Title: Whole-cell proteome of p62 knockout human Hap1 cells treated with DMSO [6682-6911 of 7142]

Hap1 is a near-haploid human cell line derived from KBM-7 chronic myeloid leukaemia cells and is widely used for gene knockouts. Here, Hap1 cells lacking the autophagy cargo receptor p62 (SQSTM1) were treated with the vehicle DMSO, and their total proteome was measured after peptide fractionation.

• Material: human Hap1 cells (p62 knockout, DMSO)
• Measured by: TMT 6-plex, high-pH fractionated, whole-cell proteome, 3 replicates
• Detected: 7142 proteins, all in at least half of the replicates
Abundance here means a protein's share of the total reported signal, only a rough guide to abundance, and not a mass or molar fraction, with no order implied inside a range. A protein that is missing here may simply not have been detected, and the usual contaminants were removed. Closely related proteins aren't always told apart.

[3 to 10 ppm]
Aminoacylase-1 (ABHD14A-ACY1); RAC-gamma serine/threonine-protein kinase (AKT3); Alpha-ketoglutarate-dependent dioxygenase alkB homolog 3 (ALKBH3); Activating molecule in BECN1-regulated autophagy protein 1 (AMBRA1); Archaemetzincin-2 (AMZ2); Ankyrin repeat domain-containing protein 16 (ANKRD16); Amyloid-beta A4 precursor protein-binding family A member 3 (APBA3); Arylsulfatase B (ARSB); Acid-sensing ion channel 1 (ASIC1); Cyclic AMP-dependent transcription factor ATF-6 beta (ATF6B); Beta-1,4-galactosyltransferase 3 (B4GALT3); Apoptosis regulator Bcl-2 (BCL2); Bcl-2-like protein 1 (BCL2L1); BRD4-interacting chromatin-remodeling complex-associated protein (BICRA); Bridge-like lipid transfer protein family member 2 (BLTP2); Bromodomain-containing protein 9 (BRD9); Serine/threonine-protein kinase BRSK2 (BRSK2/BRSK1); Calcium/calmodulin-dependent protein kinase kinase 2 (CAMKK2); E3 SUMO-protein ligase CBX4 (CBX4); Coiled-coil domain-containing protein 91 (CCDC91); Cyclin-C (CCNC); Centromere protein K (CENPK); Centrosomal protein of 170 kDa protein B (CEP170B); Centrosomal protein of 192 kDa (CEP192); Dual specificity protein kinase CLK1 (CLK1); CKLF-like MARVEL transmembrane domain-containing protein 7 (CMTM7); Cytochrome c oxidase assembly factor 4 homolog, mitochondrial (COA4).
CREB-regulated transcription coactivator 3 (CRTC3); Cathepsin F (CTSF); DDB1- and CUL4-associated factor 4 (DCAF4); C-myc promoter-binding protein (DENND4A); Disco-interacting protein 2 homolog A (DIP2A); Dolichol kinase (DOLK); Transcription factor E4F1 (E4F1); Evolutionarily conserved signaling intermediate in Toll pathway, mitochondrial (ECSIT); EEF1A lysine methyltransferase 2 (EEF1AKMT2); Eukaryotic translation initiation factor 4E-binding protein 1 (EIF4EBP1); Elongator complex protein 5 (ELP5); EMILIN-3 (EMILIN3); Homeobox protein engrailed-2 (EN2); N-acetyltransferase ESCO1 (ESCO1); ETS translocation variant 3 (ETV3); Envoplakin (EVPL); Protein FAM171A2 (FAM171A2); F-box only protein 21 (FBXO21); FLYWCH-type zinc finger-containing protein 1 (FLYWCH1); Fos-related antigen 1 (FOSL1); Frizzled-2 (FZD2); N-acetylgalactosamine-6-sulfatase (GALNS); 2-amino-3-ketobutyrate coenzyme A ligase, mitochondrial (GCAT); Glucose-fructose oxidoreductase domain-containing protein 2 (GFOD2/GFOD1); Glutaredoxin-1 (GLRX); Guanine nucleotide-binding protein subunit alpha-12 (GNA12); Guanine nucleotide-binding protein subunit beta-5 (GNB5).
EKC/KEOPS complex subunit GON7 (GON7); Hypermethylated in cancer 2 protein (HIC2); Iron-sulfur cluster co-chaperone protein HscB (HSCB); Hyaluronidase-2 (HYAL2); Intraflagellar transport protein 20 homolog (IFT20); Interleukin-1 receptor accessory protein (IL1RAP); Integrin beta-1-binding protein 1 (ITGB1BP1); KATNB1-like protein 1 (KATNBL1); BTB/POZ domain-containing protein KCTD20 (KCTD20); BTB/POZ domain-containing protein KCTD9 (KCTD9); Lysine-specific demethylase 6A (KDM6A); Kinesin light chain 3 (KLC3); Lysosomal-associated transmembrane protein 4A (LAPTM4A); Leucine-zipper-like transcriptional regulator 1 (LZTR1); Mucosa-associated lymphoid tissue lymphoma translocation protein 1 (MALT1); Homeobox protein Meis2 (MEIS2); Protein N-lysine methyltransferase METTL21A (METTL21A); rRNA N(6)-adenosine-methyltransferase METTL5 (METTL5); E3 ubiquitin-protein ligase Midline-1 (MID1); Ubiquitin carboxyl-terminal hydrolase MINDY-3 (MINDY3); Adenylyltransferase and sulfurtransferase MOCS3 (MOCS3); Transcription termination factor 4, mitochondrial (MTERF4); Myosin light chain kinase, smooth muscle (MYLK); Nucleus accumbens-associated protein 2 (NACC2); NADH dehydrogenase [ubiquinone] 1 beta subcomplex subunit 2, mitochondrial (NDUFB2); Magnesium transporter NIPA2 (NIPA2); Neuromedin-U (NMU).
Nephrocystin-3 (NPHP3); Nuclear receptor 2C2-associated protein (NR2C2AP); Oxysterol-binding protein-related protein 10 (OSBPL10); Phosphofurin acidic cluster sorting protein 1 (PACS1); Serine/threonine-protein kinase N3 (PKN3); Zinc finger protein PLAGL2 (PLAGL2/PLAGL1); 1-phosphatidylinositol 4,5-bisphosphate phosphodiesterase delta-1 (PLCD1); Pleckstrin homology domain-containing family A member 3 (PLEKHA3); Plexin domain-containing protein 2 (PLXDC2); Phosphomannomutase 1 (PMM1); Pancreatic progenitor cell differentiation and proliferation factor (PPDPF); Proline-rich protein 3 (PRR3); Receptor-type tyrosine-protein phosphatase delta (PTPRD); 2-phosphoxylose phosphatase 1 (PXYLP1); Rab-3A-interacting protein (RAB3IP); Ras-related protein Rab-6B (RAB6B); Ras-specific guanine nucleotide-releasing factor RalGPS2 (RALGPS2); Probable RNA-binding protein 18 (RBM18); Calcipressin-3 (RCAN3); RNA exonuclease 1 homolog (REXO1); DNA-binding protein RFX7 (RFX7); DNA-binding protein RFXANK (RFXANK); Zinc finger protein Rlf (RLF); E3 ubiquitin-protein ligase RNF8 (RNF8); Histone deacetylase complex subunit SAP30L (SAP30L); SCAN domain-containing protein 1 (SCAND1); Sex comb on midleg-like protein 1 (SCML1).
Selenocysteine insertion sequence-binding protein 2-like (SECISBP2L); SEC14 domain and spectrin repeat-containing protein 1 (SESTD1); SAGA-associated factor 29 (SGF29); Protein shisa-3 homolog (SHISA3); Apoptosis regulatory protein Siva (SIVA1); Monocarboxylate transporter 2 (SLC16A7); Excitatory amino acid transporter 3 (SLC1A1); Small integral membrane protein 13 (SMIM13); Sorting nexin-30 (SNX30); START domain-containing protein 10 (STARD10); StAR-related lipid transfer protein 3 (STARD3); Signal transducer and activator of transcription 6 (STAT6); Transcription factor SPT20 homolog (SUPT20H); Sushi domain-containing protein 5 (SUSD5); Synapsin-3 (SYN3); TBC1 domain family member 10A (TBC1D10A); TBC1 domain family member 31 (TBC1D31); TATA box-binding protein-like 1 (TBPL1); Trichohyalin (TCHH); Trichoplein keratin filament-binding protein (TCHP); AP-4 complex accessory subunit Tepsin (TEPSIN); Methylcytosine dioxygenase TET2 (TET2); Transcription factor AP-2-alpha (TFAP2A); Transmembrane protein 106C (TMEM106C); Transmembrane protein 35B (TMEM35B); Transmembrane protein 59-like (TMEM59L); Gamma-tubulin complex component 6 (TUBGCP6).
Thioredoxin-like protein 4B (TXNL4B); Ubinuclein-2 (UBN2); Ubiquitin domain-containing protein 1 (UBTD1); Ubiquitin domain-containing protein 2 (UBTD2); USP6 N-terminal-like protein (USP6NL); Intermembrane lipid transfer protein VPS13B (VPS13B); Vacuolar protein sorting-associated protein 8 homolog (VPS8); von Willebrand factor A domain-containing protein 1 (VWA1); WD repeat-containing protein 62 (WDR62); WD repeat-containing protein 81 (WDR81); YY1-associated protein 1 (YY1AP1); Zinc finger BED domain-containing protein 5 (ZBED5); Zinc finger and BTB domain-containing protein 43 (ZBTB43); Zinc finger and BTB domain-containing protein 7A (ZBTB7A); AN1-type zinc finger protein 1 (ZFAND1); Zinc fingers and homeoboxes protein 3 (ZHX3); Zinc finger protein 277 (ZNF277); Zinc finger protein 516 (ZNF516); Zinc finger protein 791 (ZNF791).

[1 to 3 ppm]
Adenine nucleotide translocase lysine N-methyltransferase (ANTKMT); DNA-(apurinic or apyrimidinic site) endonuclease 2 (APEX2); ADP-ribosylation factor-like protein 6 (ARL6); Sarcoplasmic/endoplasmic reticulum calcium ATPase regulator ARLN (ARLN); Armadillo repeat-containing X-linked protein 5 (ARMCX5); Axin-1 (AXIN1); Transcription factor TFIIIB component B'' homolog (BDP1); Uncharacterized protein C9orf85 (C9orf85); Calcium-binding and coiled-coil domain-containing protein 1 (CALCOCO1); Caspase-2 (CASP2); Phosphatidate cytidylyltransferase 1 (CDS1); DNA replication factor Cdt1 (CDT1); Centrosomal protein of 295 kDa (CEP295); Calcium and integrin-binding protein 1 (CIB1); CKLF-like MARVEL transmembrane domain-containing protein 3 (CMTM3); Protein cordon-bleu (COBL); NADPH-dependent 3-demethoxyubiquinone 3-hydroxylase, mitochondrial (COQ7); Centrosomal P4.1-associated protein (CPAP); Peroxisomal carnitine O-octanoyltransferase (CROT); DAZ-associated protein 2 (DAZAP2); Receptor-binding cancer antigen expressed on SiSo cells (EBAG9).
Eukaryotic translation initiation factor 5A-2 (EIF5A2); Echinoderm microtubule-associated protein-like 3 (EML3); Fatty acid desaturase 3 (FADS3); Serine protease FAM111A (FAM111A); Forkhead box protein O3 (FOXO3); GRB10-interacting GYF protein 1 (GIGYF1); Methyltransferase HEMK2 (HEMK2); 11-beta-hydroxysteroid dehydrogenase type 2 (HSD11B2); Lysine-specific histone demethylase 2 (KDM1B); Histone-lysine N-methyltransferase 2B (KMT2B); Lethal(3)malignant brain tumor-like protein 3 (L3MBTL3); Laminin subunit alpha-5 (LAMA5); Lipoyl synthase, mitochondrial (LIAS); Leukemia inhibitory factor receptor (LIFR); MAD2L1-binding protein (MAD2L1BP); Membrane-bound glycerophospholipid O-acyltransferase 1 (MBOAT1); Mediator of RNA polymerase II transcription subunit 13 (MED13); Mitochondrial fission regulator 2 (MTFR2); Nuclear receptor coactivator 3 (NCOA3); Enhancer of filamentation 1 (NEDD9); Protein N-terminal glutamine amidohydrolase (NTAQ1).
All trans-polyprenyl-diphosphate synthase PDSS1 (PDSS1); Protein PET117 homolog, mitochondrial (PET117); Phospholipid phosphatase 1 (PLPP1); Tyrosine-protein phosphatase non-receptor type 18 (PTPN18); Cell cycle checkpoint protein RAD17 (RAD17); RanBP-type and C3HC4-type zinc finger-containing protein 1 (RBCK1); Ral guanine nucleotide dissociation stimulator-like 2 (RGL2); Rapamycin-insensitive companion of mTOR (RICTOR); Serine/threonine-protein kinase RIO3 (RIOK3); E3 ubiquitin-protein ligase RNF10 (RNF10); Protein-associating with the carboxyl-terminal domain of ezrin (SCYL3); Protein sel-1 homolog 3 (SEL1L3); Tyrosine-protein phosphatase non-receptor type substrate 1 (SIRPA); Histone RNA hairpin-binding protein (SLBP); Spermatogenesis-associated protein 7 (SPATA7); Single-stranded DNA-binding protein 2 (SSBP2); CMP-N-acetylneuraminate-beta-galactosamide-alpha-2,3-sialyltransferase 4 (ST3GAL4); STE20-related kinase adapter protein alpha (STRADA); TAF5-like RNA polymerase II p300/CBP-associated factor-associated factor 65 kDa subunit 5L (TAF5L); Transcription elongation factor A protein 2 (TCEA2); THAP domain-containing protein 10 (THAP10).
TM2 domain-containing protein 1 (TM2D1); Transmembrane protein 59 (TMEM59); TNF receptor-associated factor 4 (TRAF4); Tripartite motif-containing protein 14 (TRIM14); Tripartite motif-containing protein 54 (TRIM54); Tetratricopeptide repeat protein 21B (TTC21B); Thioredoxin reductase 3 (TXNRD3); UBA-like domain-containing protein 1 (UBALD1); rRNA N(6)-adenosine-methyltransferase ZCCHC4 (ZCCHC4); Zinc finger protein 131 (ZNF131); Zinc finger protein 280D (ZNF280D); Zinc finger protein 589 (ZNF589); Zinc finger protein 597 (ZNF597).